## Saccharomyces cerevisiae Translation machinery-associated protein 64 (TMA64)

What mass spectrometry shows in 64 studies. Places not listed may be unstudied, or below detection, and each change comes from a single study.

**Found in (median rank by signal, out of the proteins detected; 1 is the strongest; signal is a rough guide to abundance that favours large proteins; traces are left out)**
* cultured cells [#1400 of 3500 (54 studies, middle half 980 to 1600)]
* meiotic cells [#1500 of 2600 (1 study)]

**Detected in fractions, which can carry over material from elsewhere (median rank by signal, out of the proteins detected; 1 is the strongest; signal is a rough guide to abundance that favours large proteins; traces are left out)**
* cultured cells, crude membranes [#550 of 3500 (1 study)]
* cultured cells, chromatin [#700 of 4000 (1 study)]
* cultured cells, insoluble fraction [#830 of 2800 (1 study)]
* cultured cells, 78,000 g pellet [#840 of 2800 (1 study)]

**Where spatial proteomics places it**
* cytosol [yeast cells]

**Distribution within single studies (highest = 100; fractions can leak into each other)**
* fractions of cultured cells: crude membranes 100, whole 72, carbonate-washed membranes 24, ER membranes, Rtn1 immunoisolation 18
* fractions of cultured cells: 78,000 g pellet 100, cytosol 82, 24,000 g pellet 43, 1,000 g pellet 29, down to 6,000 g pellet 17

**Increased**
* tunicamycin (4 h) vs untreated — wild-type Saccharomyces cerevisiae cells grown in SCD medium — 1.8× (n=4)
* tunicamycin (4 h) vs untreated, in rpn4 deletion cells — wild-type Saccharomyces cerevisiae cells grown in SCD medium — 1.6× (n=4)
* 10 mM 3-AT (15 min) vs untreated, monosome fraction — sucrose gradient fractions of formaldehyde-crosslinked cytoplasmic extracts from Saccharomyces cerevisiae BY4741 cells — 2.5× (n=4)
* 10 h vs 0 h in sporulation medium — diploid SK1 budding yeast cells — 2.4× (n=3)
* 2 ug/ml tunicamycin (3 h) vs untreated — whole-cell homogenate of Saccharomyces cerevisiae (strain SSY122) cells grown in SCD medium — 1.7× (n=3)

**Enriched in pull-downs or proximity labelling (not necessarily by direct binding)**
* telomeric DNA bait vs control DNA bait pull-down — pull-downs with DNA baits from soluble protein extracts of telomerase-negative (tlc1) Saccharomyces cerevisiae cells at senescence — 2.4× (n=4)
* eGFP-Atg8 pull-down vs untagged control — anti-GFP pull-downs from rapamycin-treated Saccharomyces cerevisiae cells — 2.7× (n=4)
* Myc-tagged wild-type Stm1 pull-down vs control pull-down — anti-Myc pull-downs from Saccharomyces cerevisiae cells — quantified only in Stm1 WT (n=3)
* Myc-tagged N-terminal deletion Stm1 pull-down vs control pull-down — anti-Myc pull-downs from Saccharomyces cerevisiae cells — quantified only in Stm1 deltaN (n=3)
* Prp43-TAP pull-down vs untagged control pull-down — TAP pull-downs from Saccharomyces cerevisiae BY4741 cells grown in YPD — 10× (n=4)
* FLAG-tagged Jlp2 pull-down vs HA-tagged Jlp2 control — anti-FLAG pull-downs from Saccharomyces cerevisiae cells — 16× (n=4)

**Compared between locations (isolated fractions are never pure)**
* Elo3-isolated ER membranes vs whole cell lysate — Saccharomyces cerevisiae cells expressing Elo3 bait grown in SCD complete medium — 1.9× lower (n=3)
* Rtn1-isolated ER membranes vs whole cell lysate — Saccharomyces cerevisiae cells expressing Rtn1 bait grown in SCD complete medium — 2× lower (n=3)

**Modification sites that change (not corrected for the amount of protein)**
* S203 phosphorylation (Q04600): nitrogen starvation vs exponential growth, wild type — Saccharomyces cerevisiae wild-type cells grown in synthetic dextrose complete medium — 1.5× higher (n=6)